Oryza sativa Tubulin-specific chaperone A (P0643F09.19-1) [Q6K6A8]

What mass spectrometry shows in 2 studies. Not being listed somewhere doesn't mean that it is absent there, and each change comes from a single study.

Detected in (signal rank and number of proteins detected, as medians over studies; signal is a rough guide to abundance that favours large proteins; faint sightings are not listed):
- seed: rank 1900 of 6000 (1 study)
- cultured cells: rank 1200 of 1900 (1 study)

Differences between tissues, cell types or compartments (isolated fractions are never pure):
- seed vs leaf, in Oryza sativa: 5.3x higher (n=3)